# Proteins of black-stage pupal testes of the jewel wasp Nasonia vitripennis [1-182 of 1456]

Testes were dissected from male Nasonia vitripennis at the black pupal (nymph) stage, the last stage before adult emergence. By this stage spermatogenesis is well advanced, and terminal steps of sperm differentiation are under way. Proteins were counted by the number of spectra matched to each.

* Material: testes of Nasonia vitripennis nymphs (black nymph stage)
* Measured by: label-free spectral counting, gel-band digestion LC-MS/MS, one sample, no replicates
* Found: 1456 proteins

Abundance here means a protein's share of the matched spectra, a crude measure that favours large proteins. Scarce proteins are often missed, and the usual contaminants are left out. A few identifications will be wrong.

rank	id	description	share (%)
1	A0A7M7IX93	Uncharacterized protein	5.2
2	100120378	Apolipophorins	2.6
3	A0A7M7TCF4	Uncharacterized protein	1.5
4	100118565	Uncharacterized protein	1.3
5	A0A7M7GKI1	Heat shock protein 83	1.3
6	100114493	Heat shock 70 kDa protein cognate 4	1.2
7	100119612	Tubulin alpha chain	1
8	A0A7M7QCZ5	Tubulin beta chain	0.98
9	A0A7M7J988	Heat shock protein 83	0.86
10	A0A7M7G6V3	vesicle-fusing ATPase	0.77
11	A0A7M7G0T6	Uncharacterized protein	0.77
12	A0A7M7QZQ8	arginine kinase	0.73
13	A0A7M7G7I0	Tr-type G domain-containing protein	0.72
14	100114226	Elongation factor 1-alpha	0.72
15	A0A7M7PXX6	Uncharacterized protein	0.64
16	100116889	Actin	0.6
17	100114526	Beta-ureidopropionase	0.46
18	A0A7M7H8Q3	97 kDa heat shock protein	0.46
19	100114292	Tubulin beta chain	0.44
20	100114314	TOG domain-containing protein	0.44
21	100115365	Ubiquitin-ribosomal protein eS31 fusion protein	0.41
22	100118170	Glyceraldehyde-3-phosphate dehydrogenase	0.41
23	100117484	Bleomycin hydrolase	0.4
24	A0A7M7T829	E1 ubiquitin-activating enzyme	0.4
25	A0A7M7GG78	Malic enzyme	0.4
26	100114031	Heat shock protein 60	0.37
27	100121753	Protein disulfide-isomerase	0.37
28	100114066	14-3-3 protein epsilon	0.36
29	A0A7M6UFJ1	ATP synthase subunit beta	0.36
30	100118763	ATP synthase subunit alpha	0.36
31	A0A7M7LNI1	arginine kinase	0.36
32	100114610	Peptidase S1 domain-containing protein	0.35
33	A0A7M7TCT7	Uncharacterized protein	0.34
34	A0A7M7HBF8	Kinectin	0.34
35	A0A7M7GAJ9	Isocitrate dehydrogenase	0.33
36	100118253	Fructose-bisphosphate aldolase	0.33
37	A0A7M7IPM5	Spectrin alpha chain	0.32
38	A0A7M7PYH3	Myosin heavy chain, non-muscle	0.32
39	100120866	Delta-aminolevulinic acid dehydratase	0.32
40	100119701	Stress-induced-phosphoprotein 1	0.31
41	100118132	SHSP domain-containing protein	0.31
42	A0A7M7H1M7	Serpin domain-containing protein	0.31
43	A0A7M6UCQ1	T-complex protein 1 subunit eta	0.3
44	A0A7M7G789	TATA-binding protein interacting (TIP20) domain-containing protein	0.3
45	A0A7M7H5T0	Uncharacterized protein	0.29
46	A0A7M6UMW5	T-complex protein 1 subunit gamma	0.29
47	100116313	T-complex protein 1 subunit theta	0.29
48	A0A7M7LNN9	T-complex protein 1 subunit beta	0.29
49	A0A7M7LL53	Heat shock 70 kDa protein cognate 5	0.29
50	100117827	1-Cys peroxiredoxin	0.29
51	A0A7M7QWC3	Aldehyde dehydrogenase domain-containing protein	0.28
52	100114083	Peptidyl-prolyl cis-trans isomerase	0.28
53	A0A7M7T9R4	Inosine-5'-monophosphate dehydrogenase	0.28
54	A0A7M7QB67	Uncharacterized protein	0.28
55	100115898	T-complex protein 1 subunit epsilon	0.27
56	103316711	Elongation factor 1-gamma	0.27
57	A0A7M7G204	Pyruvate kinase	0.27
58	A0A7M7QCG1	Catalase	0.27
59	100115577	T-complex protein 1 subunit alpha	0.26
60	A0A7M7QTE0	Enolase	0.26
61	A0A7M7QPK9	Tubulin alpha chain	0.25
62	A0A7M7TAC9	Cytoplasmic aconitate hydratase	0.25
63	A0A7M7HDJ2	Failed axon connections	0.25
64	100116924	T-complex protein 1 subunit zeta	0.24
65	100117644	Dipeptidyl peptidase 3	0.24
66	A0A7M7QRP9	glutamate synthase (NADH)	0.24
67	100120144	Presequence protease, mitochondrial	0.24
68	100115215	transketolase	0.24
69	A0A7M7GF85	Trifunctional enzyme subunit alpha, mitochondrial	0.24
70	100115470	glutathione transferase	0.23
71	100117812	Alpha-1,4 glucan phosphorylase	0.23
72	100113520	Beta-ureidopropionase	0.23
73	A0A7M7H896	Fatty acid synthase	0.23
74	100114717	Clathrin heavy chain	0.23
75	100122898	RuvB-like helicase	0.22
76	A0A7M7IQN1	Sodium/potassium-transporting ATPase subunit alpha	0.21
77	100124160	HEAT repeat-containing protein 2	0.21
78	A0A7M7Q204	Eukaryotic initiation factor 4A	0.21
79	100113958	Tubulin beta chain	0.21
80	A0A7M7Q803	Malate dehydrogenase	0.21
81	100116524	Bifunctional purine biosynthesis protein ATIC	0.21
82	A0A7M7M2T3	Cytosol aminopeptidase domain-containing protein	0.21
83	100113726	Polyadenylate-binding protein	0.2
84	A0A7M6UVA9	NADP-dependent oxidoreductase domain-containing protein	0.2
85	100118531	Uncharacterized protein	0.2
86	100120006	Trehalose-6-phosphate synthase	0.2
87	100118805	T-complex protein 1 subunit delta	0.19
88	A0A7M7T9U9	C-1-tetrahydrofolate synthase, cytoplasmic	0.19
89	A0A7M7H6E2	Membrane metallo-endopeptidase-like 1	0.19
90	A0A7M7G183	Protein disulfide-isomerase	0.19
91	A0A7M7QLK7	fumarate hydratase	0.19
92	100123602	glutamate dehydrogenase	0.19
93	100122357	Tripeptidyl-peptidase 2	0.19
94	OBP26	Putative odorant binding protein 26	0.19
95	100115516	Pyruvate carboxylase	0.19
96	100114679	Paramyosin	0.18
97	100116729	thioredoxin-dependent peroxiredoxin	0.18
98	100117752	Small ribosomal subunit protein RACK1	0.18
99	A0A7M7HCK2	Peptidase M20 dimerisation domain-containing protein	0.18
100	100115299	Neprilysin-2	0.18
101	100113566	Annexin	0.18
102	100120312	Fatty acid-binding protein, muscle	0.18
103	100118094	SHSP domain-containing protein	0.18
104	A0A7M7QJV7	Lipid storage droplets surface-binding protein 1	0.18
105	100116604	Actin	0.18
106	100119651	ATP-citrate synthase	0.17
107	100121100	H(+)-transporting two-sector ATPase	0.17
108	A0A7M7G6M5	Vitellogenin domain-containing protein	0.17
109	100121447	Fatty acid synthase	0.17
110	100115937	Uncharacterized protein	0.17
111	A0A7M7LML8	Phosphoglycerate kinase	0.17
112	A0A7M7IW42	Aconitate hydratase, mitochondrial	0.17
113	A0A7M7G7S1	26S proteasome non-ATPase regulatory subunit 2	0.17
114	A0A7M7QHC3	Chitinase	0.16
115	A0A7M7QSJ6	GMP synthase (glutamine-hydrolyzing)	0.16
116	100114225	40S ribosomal protein S3	0.16
117	A0A7M7QVF9	Dumpy	0.16
118	100115189	Glucose-6-phosphate isomerase	0.16
119	A0A7M7H8G4	Aminopeptidase	0.16
120	100115316	Cystathionine beta-synthase	0.16
121	100123668	MICOS complex subunit MIC60	0.16
122	A0A7M7QEG5	Moesin/ezrin/radixin homolog 1	0.16
123	A0A7M7QIJ2	Aminopeptidase N	0.16
124	100119724	Aldehyde dehydrogenase domain-containing protein	0.16
125	A0A7M7T9E3	Ubiquitin-like domain-containing protein	0.16
126	100122689	Ubiquitin carboxyl-terminal hydrolase	0.15
127	100114164	Heat shock protein 83	0.15
128	100116297	D-3-phosphoglycerate dehydrogenase	0.15
129	A0A7M7LJE6	Uncharacterized protein	0.15
130	A0A7M7QFY7	Bifunctional glutamate/proline--tRNA ligase	0.15
131	100115333	Mitochondrial-processing peptidase subunit beta	0.15
132	100120655	Aspartate aminotransferase	0.15
133	100114736	3-hydroxyacyl-CoA dehydrogenase type-2	0.15
134	A0A7M7QK87	Spectrin beta chain	0.15
135	A0A7M7QZV2	RuvB-like helicase	0.14
136	A0A7M7GDS8	Alpha-mannosidase	0.14
137	A0A7M7H569	Dynein beta chain, ciliary	0.14
138	100115136	Xaa-Pro aminopeptidase ApepP	0.14
139	A0A7M7GFR3	Nucleoside diphosphate kinase	0.14
140	100114985	26S proteasome non-ATPase regulatory subunit 1	0.14
141	100113672	ADF-H domain-containing protein	0.14
142	A0A7M7G3M4	Trifunctional purine biosynthetic protein adenosine-3	0.14
143	100115751	Small ribosomal subunit protein eS1	0.14
144	100116454	Tubulin beta chain	0.14
145	100118264	Protein tilB homolog	0.14
146	A0A7M7H6Y7	Serpin domain-containing protein	0.14
147	A0A7M7QQM6	adenosine kinase	0.14
148	100122586	UTP--glucose-1-phosphate uridylyltransferase	0.14
149	100114108	Medium-chain specific acyl-CoA dehydrogenase, mitochondrial	0.14
150	A0A7M7QF20	Eukaryotic translation initiation factor 3 subunit C	0.14
151	100117450	Phosphoglucomutase-2	0.14
152	100114423	Uncharacterized protein	0.13
153	A0A7M7PYG9	Probable enoyl-CoA hydratase, mitochondrial	0.13
154	A0A7M7T9S9	Glutamine synthetase	0.13
155	A0A7M7PZH9	Presequence protease, mitochondrial	0.13
156	100113655	26S proteasome regulatory subunit 7	0.13
157	A0A7M7T8T3	Uncharacterized protein	0.13
158	100116946	Superoxide dismutase	0.13
159	A0A7M7LJ07	Multifunctional fusion protein	0.13
160	A0A7M7G6R3	Uncharacterized protein	0.13
161	A0A7M7H7T6	Glycerol-3-phosphate dehydrogenase	0.13
162	100122105	PurE domain-containing protein	0.13
163	A0A7M7T795	Uncharacterized protein	0.13
164	100115212	Isocitrate dehydrogenase	0.13
165	A0A7M6UCS4	Glycine N-methyltransferase	0.13
166	A0A7M7QBU2	Citrate synthase	0.13
167	A0A7M7Q3E8	Sorbitol dehydrogenase	0.13
168	100115837	GH18 domain-containing protein	0.13
169	100116585	Dynein light chain	0.13
170	A0A7M6UCW4	Nucleosome assembly protein 1-like 4	0.13
171	100115436	Glucosamine-6-phosphate isomerase	0.13
172	A0A7M7H442	Hypoxia up-regulated protein 1	0.13
173	A0A7M7QV66	Phosphoribosylformylglycinamidine synthase	0.13
174	100114362	Uncharacterized protein	0.13
175	A0A7M7QM96	14-3-3 protein zeta	0.12
176	A0A7M7G3C1	Apolipophorin-III	0.12
177	100117898	ethanolamine-phosphate cytidylyltransferase	0.12
178	A0A7M7QVI7	RRM domain-containing protein	0.12
179	A0A7M7QFG4	Beta-hexosaminidase	0.12
180	A0A7M7H8E1	BTB domain-containing protein	0.12
181	100119291	Malate dehydrogenase	0.12
182	100119412	Uncharacterized protein	0.12

Chaperones (Hsp83, Hsc70, 97 kDa heat shock protein, TCP-1 subunits) and tubulins are prominent, which fits tissue building sperm axonemes. Apolipophorin from hemolymph ranks near the top.